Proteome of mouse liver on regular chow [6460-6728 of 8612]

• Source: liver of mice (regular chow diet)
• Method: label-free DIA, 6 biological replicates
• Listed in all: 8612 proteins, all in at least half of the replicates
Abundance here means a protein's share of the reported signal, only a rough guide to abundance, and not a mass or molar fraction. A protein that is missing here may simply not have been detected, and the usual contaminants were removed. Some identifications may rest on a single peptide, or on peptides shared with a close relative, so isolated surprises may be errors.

6460. Mettl3 – N(6)-adenosine-methyltransferase catalytic subunit METTL3; 2.1 ppm
6461. Mmrn2 – Multimerin-2; 2.1 ppm
6462. Ccdc91 – Coiled-coil domain-containing protein 91; 2.1 ppm
6463. Ints12 – Integrator complex subunit 12; 2.1 ppm
6464. Cep170 – Centrosomal protein of 170 kDa; 2.1 ppm
6465. Inhbc – Inhibin beta C chain; 2.1 ppm
6466. Bok – Bcl-2-related ovarian killer protein; 2.1 ppm
6467. Camlg – Guided entry of tail-anchored proteins factor CAMLG; 2.1 ppm
6468. Apaf1 – Apoptotic protease-activating factor 1; 2.1 ppm
6469. Bcl9l – B-cell CLL/lymphoma 9-like protein; 2.1 ppm
6470. Tbc1d20 – TBC1 domain family member 20; 2.1 ppm
6471. Pla2r1 – Secretory phospholipase A2 receptor; 2.1 ppm
6472. Tsen15 – tRNA-splicing endonuclease subunit Sen15; 2 ppm
6473. Zfpm1 – Zinc finger protein ZFPM1; 2 ppm
6474. Wrap53 – Telomerase Cajal body protein 1; 2 ppm
6475. Mpv17 – Mitochondrial inner membrane protein Mpv17; 2 ppm
6476. Pop5 – Ribonuclease P/MRP protein subunit POP5; 2 ppm
6477. Mb21d2 – Nucleotidyltransferase MB21D2; 2 ppm
6478. Wwp2 – NEDD4-like E3 ubiquitin-protein ligase WWP2; 2 ppm
6479. Ncam2 – Neural cell adhesion molecule 2; 2 ppm, found in 5 of 6
6480. Plcd1 – 1-phosphatidylinositol 4,5-bisphosphate phosphodiesterase delta-1; 2 ppm
6481. Mier1 – Mesoderm induction early response protein 1; 2 ppm
6482. Slc39a11 – Zinc transporter ZIP11; 2 ppm
6483. Wls – Protein wntless homolog; 2 ppm
6484. Apod – Apolipoprotein D; 2 ppm
6485. Pcf11 – Pre-mRNA cleavage complex 2 protein Pcf11; 2 ppm
6486. Hhex – Hematopoietically-expressed homeobox protein Hhex; 2 ppm
6487. Ralgps2 – Ras-specific guanine nucleotide-releasing factor RalGPS2; 2 ppm
6488. Cxxc1 – CXXC-type zinc finger protein 1; 2 ppm
6489. Myo1g – Unconventional myosin-Ig; 2 ppm
6490. Aar2 – Protein AAR2 homolog; 2 ppm
6491. Stn1 – CST complex subunit STN1; 2 ppm
6492. Nr2c2ap – Nuclear receptor 2C2-associated protein; 2 ppm
6493. Rab6b – Ras-related protein Rab-6B; 2 ppm
6494. Bcl10 – B-cell lymphoma/leukemia 10; 2 ppm
6495. Abhd13 – Protein ABHD13; 2 ppm
6496. Crebbp – Histone lysine acetyltransferase CREBBP; 2 ppm
6497. Micall1 – MICAL-like protein 1; 2 ppm
6498. Jchain – Immunoglobulin J chain; 2 ppm
6499. Tifa – TRAF-interacting protein with FHA domain-containing protein A; 2 ppm
6500. Krit1 – Krev interaction trapped protein 1; 2 ppm
6501. Fpgt – Fucose-1-phosphate guanylyltransferase; 2 ppm
6502. Lmtk2 – Serine/threonine-protein kinase LMTK2; 2 ppm
6503. Lztr1 – Leucine-zipper-like transcriptional regulator 1; 2 ppm
6504. Ppp2r5b – Serine/threonine-protein phosphatase 2A 56 kDa regulatory subunit beta isoform; 2 ppm
6505. Ftsj1 – tRNA (cytidine(32)/guanosine(34)-2'-O)-methyltransferase; 2 ppm
6506. Fcf1 – rRNA-processing protein FCF1 homolog; 2 ppm
6507. Clca3a1 – Calcium-activated chloride channel regulator 3A-1; 2 ppm
6508. Lrrc8c – Volume-regulated anion channel subunit LRRC8C; 2 ppm
6509. Rbm6 – RNA binding motif protein 6; 2 ppm
6510. Lyrm2 – LYR motif-containing protein 2; 2 ppm
6511. Tsen54 – tRNA-splicing endonuclease subunit Sen54; 2 ppm
6512. Utp11 – Probable U3 small nucleolar RNA-associated protein 11; 2 ppm
6513. Sgcd – Delta-sarcoglycan; 2 ppm
6514. Taf6l – TAF6-like RNA polymerase II p300/CBP-associated factor-associated factor 65 kDa subunit 6L; 2 ppm
6515. Hpf1 – Histone PARylation factor 1; 2 ppm
6516. Rab3il1 – Guanine nucleotide exchange factor for Rab-3A; 2 ppm
6517. Smad5 – Mothers against decapentaplegic homolog 5; 2 ppm
6518. Tbp – TATA-box-binding protein; 2 ppm
6519. Plxna2 – Plexin-A2; 2 ppm
6520. Tgfbr1 – TGF-beta receptor type-1; 2 ppm
6521. Dhx33 – ATP-dependent RNA helicase DHX33; 2 ppm
6522. Dhps – Deoxyhypusine synthase; 2 ppm
6523. Hk2 – Hexokinase-2; 2 ppm
6524. Lyrm9 – LYR motif-containing protein 9; 2 ppm
6525. Atl1 – Atlastin-1; 2 ppm
6526. Ankh – Mineralization regulator ANKH; 2 ppm
6527. Fam76b – Protein FAM76B; 2 ppm
6528. Pan3 – PAN2-PAN3 deadenylation complex subunit Pan3; 2 ppm
6529. Ramp2 – Receptor activity-modifying protein 2; 2 ppm
6530. Angptl6 – Angiopoietin-related protein 6; 2 ppm
6531. Arl15 – ADP-ribosylation factor-like protein 15; 2 ppm
6532. H2-Q4 – Histocompatibility 2, Q region locus 4; 2 ppm
6533. Gpihbp1 – Glycosylphosphatidylinositol-anchored high density lipoprotein-binding protein 1; 2 ppm
6534. Dhx40 – Probable ATP-dependent RNA helicase DHX40; 2 ppm
6535. Mtx3 – Metaxin; 2 ppm
6536. Hira – Protein HIRA; 2 ppm
6537. Vezt – Vezatin; 2 ppm
6538. Med27 – Mediator of RNA polymerase II transcription subunit 27; 2 ppm
6539. Tes – Testin; 2 ppm
6540. Polr2d – DNA-directed RNA polymerase II subunit RPB4; 2 ppm
6541. Slc22a5 – Organic cation/carnitine transporter 2; 2 ppm
6542. Snx33 – Sorting nexin-33; 2 ppm
6543. Sh3kbp1 – SH3 domain-containing kinase-binding protein 1; 2 ppm
6544. Znf318 – Zinc finger protein 318; 2 ppm
6545. Msln – Mesothelin; 2 ppm
6546. Taf2 – Transcription initiation factor TFIID subunit 2; 2 ppm
6547. Tnfaip2 – Tumor necrosis factor alpha-induced protein 2; 2 ppm
6548. Cntfr – Ciliary neurotrophic factor receptor subunit alpha; 2 ppm
6549. Gga3 – ADP-ribosylation factor-binding protein GGA3; 2 ppm
6550. Tmem68 – DGAT1/2-independent enzyme synthesizing storage lipids; 2 ppm
6551. Zbtb7b – Zinc finger and BTB domain-containing protein 7B; 2 ppm
6552. Rpf1 – Ribosome production factor 1; 2 ppm
6553. Epb41l1 – Band 4.1-like protein 1; 2 ppm
6554. Kansl3 – KAT8 regulatory NSL complex subunit 3; 2 ppm
6555. Med25 – Mediator of RNA polymerase II transcription subunit 25; 2 ppm
6556. Pomgnt1 – Protein O-linked-mannose beta-1,2-N-acetylglucosaminyltransferase 1; 2 ppm
6557. Ap3s2 – AP-3 complex subunit sigma-2; 2 ppm
6558. Kin – DNA/RNA-binding protein KIN17; 2 ppm
6559. Eif2ak3 – Eukaryotic translation initiation factor 2-alpha kinase 3; 2 ppm
6560. Serpina11 – Serpin A11; 2 ppm
6561. Gnptg – N-acetylglucosamine-1-phosphotransferase subunit gamma; 2 ppm
6562. Polr3c – DNA-directed RNA polymerase III subunit RPC3; 2 ppm
6563. Znf22 – Zinc finger protein 22; 2 ppm
6564. Cyb5r4 – Cytochrome b5 reductase 4; 2 ppm
6565. Nox1 – NADPH oxidase 1; 2 ppm
6566. Sema4b – Semaphorin-4B; 2 ppm
6567. Irf2 – Interferon regulatory factor 2; 2 ppm
6568. Shroom3 – Protein Shroom3; 2 ppm
6569. Pcolce – Procollagen C-endopeptidase enhancer 1; 2 ppm
6570. Rps6kc1 – Ribosomal protein S6 kinase delta-1; 2 ppm
6571. Kifc3 – Kinesin-like protein KIFC3; 2 ppm
6572. Lpl – Lipoprotein lipase; 2 ppm
6573. Ifi27l2b – Interferon alpha-inducible protein 27-like protein 2B; 2 ppm
6574. Sec14l1 – SEC14-like protein 1; 2 ppm
6575. Kctd21 – BTB/POZ domain-containing protein KCTD21; 1.9 ppm
6576. Prpf18 – Pre-mRNA-splicing factor 18; 1.9 ppm
6577. Lrrn4 – Leucine-rich repeat neuronal protein 4; 1.9 ppm
6578. Rgp1 – RAB6A-GEF complex partner protein 2; 1.9 ppm
6579. Ddx52 – Probable ATP-dependent RNA helicase DDX52; 1.9 ppm
6580. Noc3l – Nucleolar complex protein 3 homolog; 1.9 ppm
6581. Ighmbp2 – DNA-binding protein SMUBP-2; 1.9 ppm
6582. Rnf149 – E3 ubiquitin-protein ligase RNF149; 1.9 ppm
6583. Kbtbd7 – Kelch repeat and BTB (POZ) domain containing 7; 1.9 ppm
6584. Gramd1c – Protein Aster-C; 1.9 ppm
6585. S1pr1 – Sphingosine 1-phosphate receptor 1; 1.9 ppm, found in 3 of 6
6586. Rab20 – Ras-related protein Rab-20; 1.9 ppm
6587. Col15a1 – Collagen alpha-1(XV) chain; 1.9 ppm
6588. Frmd4b – FERM domain-containing protein 4B; 1.9 ppm
6589. Cyp2c55 – Cytochrome P450 2C55; 1.9 ppm
6590. Nucks1 – Nuclear ubiquitous casein and cyclin-dependent kinase substrate 1; 1.9 ppm
6591. Kat7 – Histone acetyltransferase KAT7; 1.9 ppm
6592. Abca3 – Phospholipid-transporting ATPase ABCA3; 1.9 ppm
6593. Plcl2 – Inactive phospholipase C-like protein 2; 1.9 ppm
6594. Sun1 – SUN domain-containing protein 1; 1.9 ppm
6595. Sh3bp1 – SH3 domain-binding protein 1; 1.9 ppm
6596. Kdm5c – Lysine-specific demethylase 5C; 1.9 ppm
6597. Galnt7 – N-acetylgalactosaminyltransferase 7; 1.9 ppm
6598. Med4 – Mediator of RNA polymerase II transcription subunit 4; 1.9 ppm
6599. Rbm12b1 – RNA-binding protein 12B-A; 1.9 ppm
6600. Tfb2m – Dimethyladenosine transferase 2, mitochondrial; 1.9 ppm
6601. Mbd1 – Methyl-CpG-binding domain protein 1; 1.9 ppm
6602. Rtn1 – Reticulon-1; 1.9 ppm
6603. Cdkn2c – Cyclin-dependent kinase 4 inhibitor C; 1.9 ppm
6604. Uhrf2 – E3 ubiquitin-protein ligase UHRF2; 1.9 ppm
6605. Psen1 – Presenilin-1; 1.9 ppm
6606. Pacs1 – Phosphofurin acidic cluster sorting protein 1; 1.9 ppm
6607. Ferry3 – FERRY endosomal RAB5 effector complex subunit 3; 1.9 ppm
6608. Mrps6 – Small ribosomal subunit protein bS6m; 1.9 ppm, found in 4 of 6
6609. Smg5 – Nonsense-mediated mRNA decay factor SMG5; 1.9 ppm
6610. Lacc1 – Purine nucleoside phosphorylase LACC1; 1.9 ppm
6611. Raet1d – Retinoic acid early-inducible protein 1-delta; 1.9 ppm
6612. Ighv9-2 – Immunoglobulin heavy variable 9-4; 1.9 ppm
6613. Dvl3 – Segment polarity protein dishevelled homolog DVL-3; 1.9 ppm
6614. Sfswap – Splicing factor, suppressor of white-apricot homolog; 1.9 ppm
6615. Q8BN57 – Protein C3orf33 homolog; 1.9 ppm
6616. Soat1 – Sterol O-acyltransferase 1; 1.9 ppm
6617. Cpa3 – Mast cell carboxypeptidase A; 1.9 ppm, found in 3 of 6
6618. Zfp512b – Zinc finger protein 512B; 1.9 ppm
6619. Mreg – Melanoregulin; 1.9 ppm
6620. Dcaf6 – DDB1- and CUL4-associated factor 6; 1.9 ppm
6621. Eef1akmt2 – EEF1A lysine methyltransferase 2; 1.9 ppm
6622. Iap – IgE-binding protein; 1.9 ppm
6623. Fbxl4 – F-box/LRR-repeat protein 4; 1.9 ppm
6624. Epb41l3 – Band 4.1-like protein 3; 1.9 ppm
6625. Custos – Protein CUSTOS; 1.9 ppm
6626. Rabepk – Rab9 effector protein with kelch motifs; 1.9 ppm
6627. Cdc27 – Cell division cycle protein 27 homolog; 1.9 ppm
6628. Spi1 – Transcription factor PU.1; 1.9 ppm
6629. Cyp2d12 – Cytochrome P450; 1.9 ppm
6630. Nr2f2 – COUP transcription factor 2; 1.9 ppm
6631. Ranbp6 – Ran-binding protein 6; 1.9 ppm
6632. Dpcd – Protein DPCD; 1.9 ppm
6633. Casd1 – N-acetylneuraminate (7)9-O-acetyltransferase; 1.9 ppm
6634. Sox5 – Transcription factor SOX-5; 1.9 ppm
6635. Cript – Cysteine-rich PDZ-binding protein; 1.9 ppm
6636. Cdc42bpg – Serine/threonine-protein kinase MRCK gamma; 1.9 ppm
6637. Thap12 – 52 kDa repressor of the inhibitor of the protein kinase; 1.9 ppm
6638. Retnlg – Resistin-like gamma; 1.9 ppm, found in 5 of 6
6639. Mdc1 – Mediator of DNA damage checkpoint protein 1; 1.9 ppm
6640. Slc25a37 – Mitoferrin-1; 1.9 ppm, found in 5 of 6
6641. Cmip – C-Maf-inducing protein; 1.9 ppm
6642. Srcap – Snf2-related CREBBP activator protein; 1.9 ppm
6643. Lrrc14 – Leucine-rich repeat-containing protein 14; 1.9 ppm
6644. Mxra8 – Matrix remodeling-associated protein 8; 1.9 ppm
6645. Fam241a – Uncharacterized protein FAM241A; 1.9 ppm
6646. Alox12 – Polyunsaturated fatty acid lipoxygenase ALOX12; 1.9 ppm
6647. Xaf1 – XIAP-associated factor 1; 1.9 ppm
6648. Scoc – Short coiled-coil protein; 1.9 ppm, found in 4 of 6
6649. Cdkl5 – Cyclin-dependent kinase-like 5; 1.9 ppm
6650. Edrf1 – Erythroid differentiation-related factor 1; 1.9 ppm
6651. St7 – Suppressor of tumorigenicity 7 protein; 1.9 ppm
6652. Tbc1d8 – TBC1 domain family member 8; 1.9 ppm
6653. Kif16b – Kinesin-like protein KIF16B; 1.9 ppm
6654. Apom – Apolipoprotein M; 1.9 ppm
6655. Klhdc3 – Kelch domain-containing protein 3; 1.9 ppm
6656. Snip1 – Smad nuclear-interacting protein 1; 1.9 ppm
6657. Serac1 – Protein SERAC1; 1.9 ppm
6658. Rap2b – Ras-related protein Rap-2b; 1.9 ppm
6659. Prkce – Protein kinase C epsilon type; 1.8 ppm
6660. Smim8 – Small integral membrane protein 8; 1.8 ppm
6661. Pign – GPI ethanolamine phosphate transferase 1; 1.8 ppm
6662. Tmem181a – Transmembrane protein 181A; 1.8 ppm, found in 4 of 6
6663. Herc2 – E3 ubiquitin-protein ligase HERC2; 1.8 ppm
6664. Fbxo42 – F-box only protein 42; 1.8 ppm
6665. Ighv1-82 – Immunoglobulin heavy variable 1-82; 1.8 ppm, found in 4 of 6
6666. Mad2l1 – Mitotic spindle assembly checkpoint protein MAD2A; 1.8 ppm
6667. Tsen2 – tRNA-splicing endonuclease subunit Sen2; 1.8 ppm
6668. Golph3l – Golgi phosphoprotein 3-like; 1.8 ppm
6669. Pxdn – Peroxidasin homolog; 1.8 ppm
6670. Elp6 – Elongator complex protein 6; 1.8 ppm
6671. Rwdd2b – RWD domain-containing protein 2B; 1.8 ppm
6672. Abcd2 – ATP-binding cassette sub-family D member 2; 1.8 ppm
6673. Rsrc2 – Arginine/serine-rich coiled-coil protein 2; 1.8 ppm
6674. Drosha – Ribonuclease 3; 1.8 ppm, found in 5 of 6
6675. Zmat2 – Zinc finger matrin-type protein 2; 1.8 ppm
6676. Smg9 – Nonsense-mediated mRNA decay factor SMG9; 1.8 ppm
6677. Kcnn2 – Small conductance calcium-activated potassium channel protein 2; 1.8 ppm
6678. Setd1a – Histone-lysine N-methyltransferase SETD1A; 1.8 ppm
6679. Sowahb – Ankyrin repeat domain-containing protein SOWAHB; 1.8 ppm
6680. Atg14 – Beclin 1-associated autophagy-related key regulator; 1.8 ppm
6681. Hpse – Heparanase; 1.8 ppm
6682. St7l – Suppressor of tumorigenicity 7 protein-like; 1.8 ppm
6683. Prr14 – Proline-rich protein 14; 1.8 ppm
6684. Bin3 – Bridging integrator 3; 1.8 ppm
6685. Tfcp2 – Alpha-globin transcription factor CP2; 1.8 ppm
6686. Homer3 – Homer protein homolog 3; 1.8 ppm
6687. Itgam – Integrin alpha-M; 1.8 ppm
6688. Lsm1 – U6 snRNA-associated Sm-like protein LSm1; 1.8 ppm
6689. Ppp1r16a – Protein phosphatase 1 regulatory subunit 16A; 1.8 ppm
6690. Lpcat2 – Lysophosphatidylcholine acyltransferase 2; 1.8 ppm
6691. Il18bp – Interleukin-18-binding protein; 1.8 ppm, found in 5 of 6
6692. Vangl1 – Vang-like protein 1; 1.8 ppm
6693. Plxnd1 – Plexin-D1; 1.8 ppm
6694. Srek1 – Splicing regulatory glutamine/lysine-rich protein 1; 1.8 ppm
6695. Smarcd1 – SWI/SNF-related matrix-associated actin-dependent regulator of chromatin subfamily D member 1; 1.8 ppm
6696. Smyd2 – N-lysine methyltransferase SMYD2; 1.8 ppm
6697. Tlcd2 – TLC domain-containing protein 2; 1.8 ppm
6698. Morc3 – MORC family CW-type zinc finger protein 3; 1.8 ppm
6699. Actr5 – Actin-related protein 5; 1.8 ppm
6700. Was – Actin nucleation-promoting factor WAS; 1.8 ppm
6701. Iqcb1 – IQ calmodulin-binding motif-containing protein 1; 1.8 ppm
6702. Mterf3 – Transcription termination factor 3, mitochondrial; 1.8 ppm
6703. Nfrkb – Nuclear factor related to kappa-B-binding protein; 1.8 ppm
6704. Adat2 – tRNA-specific adenosine deaminase 2; 1.8 ppm
6705. Gucy1a2 – guanylate cyclase; 1.8 ppm
6706. RO60 – RNA-binding protein Ro60; 1.8 ppm
6707. Znf655 – Zinc finger protein 655; 1.8 ppm
6708. Cd14 – Monocyte differentiation antigen CD14; 1.8 ppm
6709. Cwf19l2 – CWF19-like protein 2; 1.8 ppm
6710. Cpeb4 – Cytoplasmic polyadenylation element-binding protein 4; 1.8 ppm
6711. Mfsd6 – Major facilitator superfamily domain-containing protein 6; 1.8 ppm
6712. Wwp1 – NEDD4-like E3 ubiquitin-protein ligase WWP1; 1.8 ppm
6713. Gtf2h4 – General transcription factor IIH subunit 4; 1.8 ppm
6714. Cry2 – Cryptochrome-2; 1.8 ppm
6715. Llgl1 – Lethal(2) giant larvae protein homolog 1; 1.8 ppm
6716. Mib2 – E3 ubiquitin-protein ligase MIB2; 1.8 ppm
6717. Rnf115 – E3 ubiquitin-protein ligase RNF115; 1.8 ppm
6718. Atp1a2 – Sodium/potassium-transporting ATPase subunit alpha-2; 1.8 ppm, found in 4 of 6
6719. Smpd3 – Sphingomyelin phosphodiesterase 3; 1.8 ppm
6720. Sncg – Gamma-synuclein; 1.8 ppm
6721. Trpm7 – Transient receptor potential cation channel subfamily M member 7; 1.8 ppm
6722. Mthfr – Methylenetetrahydrofolate reductase (NADPH); 1.8 ppm
6723. Mpnd – MPN domain-containing protein; 1.8 ppm, found in 5 of 6
6724. Usp32 – Ubiquitin carboxyl-terminal hydrolase 32; 1.8 ppm
6725. Klhdc10 – Kelch domain-containing protein 10; 1.8 ppm
6726. Rnpc3 – RNA-binding region-containing protein 3; 1.8 ppm
6727. Clcn5 – H(+)/Cl(-) exchange transporter 5; 1.8 ppm, found in 5 of 6
6728. Tmed8 – Protein TMED8; 1.8 ppm